Leucyl-cystinyl aminopeptidase (Lnpep), Mus musculus [Q8C129] (entries 1 to 205 of 411)

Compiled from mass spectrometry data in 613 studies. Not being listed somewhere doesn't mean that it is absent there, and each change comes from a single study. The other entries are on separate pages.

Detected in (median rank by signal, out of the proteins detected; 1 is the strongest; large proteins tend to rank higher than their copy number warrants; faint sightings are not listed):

  gonadal white adipose tissue  #120 of 1000 (1 study)
  hepatoma cells  #440 of 8600 (1 study)
  alveolar macrophages  #370 of 4000 (1 study)
  GT1-7 cells  #360 of 3700 (1 study)
  peritoneal mast cells  #430 of 4700 (1 study)
  activated CD4+ T cells  #490 of 4600 (2 studies, 440 to 530)
  activated B cells  #650 of 7800 (2 studies, 420 to 880)
  cytotoxic T cells  #630 of 6600 (5 studies, 450 to 840)
  spleen B cells  #600 of 5900 (2 studies, 550 to 650)
  natural killer cells  #540 of 4600 (2 studies, 520 to 560)
  intestinal epithelial cells  #690 of 7300 (1 study)
  podocytes  #630 of 5500 (2 studies, 460 to 800)
  dendritic cells  #200 of 560 (1 study)
  mast cells  #730 of 6600 (1 study)
  Hoxb8-derived neutrophils  #600 of 3900 (1 study)
  LLC cells  #710 of 5500 (1 study)
  liver-recruited macrophages  #680 of 4600 (1 study)
  preosteoclasts  #750 of 5600 (1 study)
  heart infarct border zone  #550 of 2900 (1 study)
  left atrium  #750 of 5300 (2 studies, 700 to 800)
  splenic red pulp macrophages  #850 of 6400 (1 study)
  blood basophils  #640 of 3700 (1 study)
  thoracic aorta  #960 of 7900 (1 study)
  activated splenocytes  #790 of 5000 (1 study)
  naive CD4+ T cells  #660 of 3500 (4 studies, 350 to 1000)
  macrophages  #840 of 5500 (2 studies, 760 to 920)
  peritoneal exudate cells  #780 of 4700 (1 study)
  right atrium  #850 of 5500 (2 studies, 740 to 950)
  AML cells  #860 of 5600 (1 study)
  heart left ventricle  #620 of 2900 (7 studies, 420 to 1300)
  naive CD8+ T cells  #810 of 4700 (2 studies, 660 to 950)
  dorsal root ganglion macrophages  #510 of 1900 (1 study)
  B16-F10 cells  #1000 of 7400 (1 study)
  T-cell blasts  #770 of 4100 (1 study)
  NSC-34 cells  #950 of 6300 (1 study)
  hematopoietic progenitor cells  #980 of 6600 (1 study)
  dorsal root ganglion  #1100 of 7900 (3 studies, 580 to 1100)
  N9 microglia  #970 of 6300 (1 study)
  kidney glomerulus  #1200 of 8800 (1 study)
  lymph node fibroblastic reticular cells  #650 of 2800 (1 study)
  C2C12 cells  #970 of 6100 (2 studies, 850 to 1100)
  adipose tissue  #1000 of 6500 (1 study)
  Th17 cells  #850 of 4600 (2 studies, 840 to 860)
  T cells  #920 of 5100 (4 studies, 470 to 1000)
  B cells  #1000 of 6000 (3 studies, 590 to 1200)
  Hoxb8-derived macrophages  #950 of 5100 (2 studies, 800 to 1100)
  back skin dermis  #580 of 1900 (1 study)
  lineage-negative bone marrow cells  #850 of 4000 (1 study)
  reprogrammed hepatocytes  #840 of 3800 (1 study)
  γδT17 cells  #1100 of 6100 (1 study)
  CD4+ T cells  #1100 of 6100 (9 studies, middle half 810 to 1200)
  RAW264.7 cells  #980 of 4900 (5 studies, 530 to 2000)
  cortical astrocytes  #1200 of 6500 (1 study)
  cardiomyocytes  #620 of 1800 (3 studies, 470 to 760)
  spinal cord neural stem cells  #1100 of 5400 (1 study)
  spinal cord macrophages  #1400 of 8400 (1 study)
  left ventricle  #1000 of 4700 (6 studies, 550 to 1400)
  glomeruli  #1500 of 9700 (1 study)
  skin fibroblasts  #1100 of 5400 (1 study)
  lung fibroblasts  #1300 of 7100 (1 study)
  CD8+ T cells  #1200 of 6500 (15 studies, middle half 810 to 1400)
  diaphragm  #1200 of 6100 (1 study)
  ear dermis  #680 of 2000 (1 study)
  gonadal white adipocytes  #1300 of 7600 (1 study)
  MutuDC cells  #1200 of 6400 (1 study)
  heart  #930 of 3600 (33 studies, middle half 860 to 1000)
  thymus  #1400 of 7800 (3 studies, 1100 to 1800)
  bone marrow-derived macrophages  #930 of 3600 (13 studies, middle half 680 to 1000)
  spleen  #1200 of 6300 (12 studies, middle half 760 to 1800)
  right ventricle  #1100 of 4800 (4 studies, 560 to 1100)
  bone marrow pro/pre-B cells  #1000 of 4200 (1 study)
  Hoxb8 progenitor cells  #1100 of 4800 (1 study)
  lung neutrophils  #1000 of 4000 (2 studies, 960 to 1000)
  pericytes  #1100 of 5000 (1 study)
  activated T cells  #760 of 2300 (1 study)
  primary myoblasts  #1100 of 5000 (2 studies, 920 to 1400)
  bone marrow-derived dendritic cells (Mus musculus with Murine coronavirus)  #810 of 2600 (1 study)
  lymph node T cells  #1400 of 7000 (1 study)
  fibroblasts  #1300 of 6400 (2 studies, 570 to 2000)
  liver sinusoidal endothelial cells  #1300 of 6500 (1 study)
  NIH-3T3 cells  #1200 of 4900 (7 studies, 810 to 1500)
  J774A.1 cells  #1300 of 5900 (1 study)
  MH22a cells  #1300 of 6300 (1 study)
  B16 cells  #1300 of 5600 (1 study)
  spleen T cells  #970 of 3300 (1 study)
  pulmonary artery smooth muscle cells  #790 of 2200 (1 study)
  Neuro-2a cells  #1400 of 6900 (3 studies, 1300 to 1700)
  tenocytes  #1300 of 6200 (1 study)
  small mesenteric artery  #570 of 1100 (1 study)
  Th2 cells  #1500 of 7200 (2 studies, 1100 to 1800)
  ovary  #1400 of 6900 (2 studies, 1200 to 1700)
  blood progenitor cells  #1600 of 8300 (1 study)
  immortalized macrophages  #1000 of 3400 (2 studies, 960 to 1100)
  bone marrow-derived dendritic cells  #940 of 2900 (2 studies, 810 to 1100)
  IMG microglial cells  #1500 of 7700 (2 studies, 1200 to 1900)
  C2C12 myotubes  #1100 of 3700 (4 studies, 560 to 1500)
  aorta  #1100 of 4000 (4 studies, 900 to 1800)
  monocytic MDSCs  #770 of 1900 (1 study)
  muscle stem cells  #1400 of 5900 (2 studies, 1100 to 1600)
  mini-oocytes  #1400 of 6000 (1 study)
  brown adipose tissue  #1200 of 4500 (10 studies, middle half 1000 to 1300)
  subcutaneous adipose tissue  #1400 of 6200 (2 studies, 1300 to 1600)
  MEF cells  #1300 of 5100 (1 study)
  marginal zone B cells  #1300 of 4900 (1 study)
  splenic marginal zone B cells  #1300 of 4900 (1 study)
  TtT/GF cells  #810 of 2000 (1 study)
  bone marrow neutrophils  #1200 of 4100 (2 studies, 1100 to 1300)
  peritoneal macrophages  #1500 of 6800 (1 study)
  mesangial cells  #1100 of 3500 (1 study)
  ML-1 cells  #1600 of 7000 (1 study)
  embryonic fibroblasts  #1400 of 5300 (24 studies, middle half 1200 to 1700)
  aortic root  #930 of 2400 (1 study)
  hippocampal slice culture  #790 of 1800 (1 study)
  skeletal muscle fibers  #810 of 1800 (1 study)
  epididymal white adipose tissue  #1500 of 6200 (3 studies, 1200 to 1800)
  cultured microglia  #1600 of 7000 (1 study)
  synovial fluid cells  #1100 of 3100 (1 study)
  femur  #1500 of 6200 (1 study)
  ileum  #1500 of 6100 (1 study)
  colon epithelium (Mus musculus with Citrobacter rodentium)  #1600 of 6300 (1 study)
  Ba/F3 cells  #1400 of 4900 (3 studies, 840 to 2400)
  nucleus pulposus  #1300 of 4300 (1 study)
  superior mesenteric artery  #990 of 2400 (1 study)
  cortical cultures  #1300 of 4200 (1 study)
  3T3-L1 adipocytes  #1100 of 3000 (1 study)
  calvaria  #1400 of 4600 (1 study)
  distal colon  #1600 of 6000 (1 study)
  immortalized bone marrow-derived macrophages  #1400 of 4400 (5 studies, 870 to 2200)
  forearm bone  #1700 of 6400 (1 study)
  induced regulatory T cells  #1300 of 3800 (1 study)
  liver endothelial cells  #1300 of 4100 (1 study)
  glomerular endothelial cells  #1300 of 4000 (1 study)
  pre-B cells  #1200 of 3000 (2 studies, 1000 to 1300)
  bone marrow monocytes  #1400 of 4100 (1 study)
  mixed forebrain culture  #1200 of 3300 (1 study)
  BMA3.1A7 cells  #1600 of 5500 (1 study)
  proximal colon  #1700 of 5900 (1 study)
  pancreatic cancer cells  #1800 of 7100 (1 study)
  pelvis  #1700 of 6100 (1 study)
  subcutaneous white adipose tissue  #1700 of 6100 (3 studies, 1300 to 2200)
  cerebral microvessels  #1100 of 2300 (1 study)
  lung  #1700 of 5700 (18 studies, middle half 1200 to 2000)
  visceral adipose tissue  #1800 of 6300 (2 studies, 1300 to 2300)
  leukemia stem cells  #1800 of 6100 (2 studies, 1700 to 1900)
  bone marrow-derived macrophages (Mus musculus with Mycobacterium avium)  #1100 of 2100 (1 study)
  bone marrow inflammatory monocytes  #1900 of 6700 (1 study)
  pancreatic islets  #2000 of 7200 (4 studies, 1500 to 2300)
  cortico-hippocampal neurons  #1400 of 3800 (1 study)
  bEnd.3 cells  #1700 of 5300 (2 studies, 1600 to 1900)
  soleus muscle  #1600 of 4500 (6 studies, 1400 to 2800)
  thalamus  #2200 of 8800 (1 study)
  colon epithelial cells  #1800 of 5800 (4 studies, 1400 to 2400)
  forebrain  #2100 of 7600 (1 study)
  spinal cord stem cell cultures  #1700 of 4900 (1 study)
  forebrain excitatory neurons  #1700 of 4700 (1 study)
  E0771 cells  #1900 of 6000 (1 study)
  gonadal adipose tissue  #2000 of 6400 (1 study)
  Hoxb8-FL cells  #1300 of 2600 (1 study)
  reticulocytes  #1300 of 2700 (1 study)
  granulosa cells  #1400 of 3200 (1 study)
  CLU177 cells  #1600 of 4100 (1 study)
  jejunum  #1900 of 5400 (3 studies, 780 to 3100)
  muscle satellite cells  #1300 of 2700 (1 study)
  cortical cultures (Mus musculus with Human alphaherpesvirus 1)  #1700 of 4100 (1 study)
  paw skin  #2200 of 6900 (2 studies, 2000 to 2300)
  kidney  #2000 of 5700 (21 studies, middle half 1500 to 2100)
  splenic CD4+ T cells  #1100 of 1700 (1 study)
  hypothalamus  #2100 of 6300 (5 studies, 2000 to 2800)
  muscle  #1600 of 3500 (1 study)
  calvarial osteoblasts  #1900 of 4800 (1 study)
  NCU10K cells  #1600 of 3600 (1 study)
  cecal submucosal edema  #1200 of 2100 (1 study)
  quadriceps muscle  #1800 of 4200 (2 studies, 1500 to 2100)
  intestinal organoids  #2000 of 5300 (2 studies, 1800 to 2200)
  Pfa1 cells  #1800 of 4100 (1 study)
  cortex  #2000 of 5400 (2 studies, 1300 to 2800)
  testis  #2300 of 6600 (6 studies, 1200 to 3400)
  LM3 cells  #2100 of 5800 (1 study)
  blood myeloid cells  #2200 of 6000 (1 study)
  EpH4 cells  #1200 of 1800 (1 study)
  cardiac outflow tract  #2300 of 6200 (1 study)
  hippocampal neurons  #2500 of 7300 (2 studies, 2100 to 2900)
  spermatocytes  #2400 of 7000 (1 study)
  glomerulus  #2100 of 5100 (4 studies, 1200 to 2600)
  Y1 cells  #1700 of 3400 (1 study)
  bone marrow  #2000 of 4400 (4 studies, 970 to 2500)
  skeletal muscle  #1800 of 3800 (9 studies, middle half 1600 to 2400)
  sciatic nerve  #2500 of 6700 (4 studies, 2000 to 3400)
  lung tumor  #2100 of 5000 (2 studies, 1200 to 3000)
  hippocampus  #2200 of 5100 (26 studies, middle half 2000 to 2600)
  BV-2 cells  #2400 of 6200 (3 studies, 1800 to 2900)
  colon (Mus musculus with Citrobacter rodentium)  #2100 of 4700 (1 study)
  cultured hippocampal neurons  #2000 of 4400 (1 study)
  osteoclasts  #1800 of 3400 (1 study)
  Hepa 1-6 cells  #2400 of 6100 (2 studies, 2000 to 2800)
  KP-1 cells  #1900 of 3600 (1 study)
  hepatocytes  #2600 of 7100 (2 studies, 2300 to 3000)
  brain  #2400 of 5800 (32 studies, middle half 1900 to 2800)
  cerebellum  #2500 of 6000 (7 studies, 1900 to 3800)
  retina  #2600 of 6700 (4 studies, 1400 to 3100)
  small intestine epithelium  #2100 of 4200 (2 studies, 1600 to 2600)
  cortical thymic epithelial cells  #1700 of 2900 (1 study)
  spermatogonia  #2500 of 5900 (2 studies, 1600 to 3400)
  circle of Willis  #2100 of 4000 (1 study)
  muscle-tendon junction  #1900 of 3400 (1 study)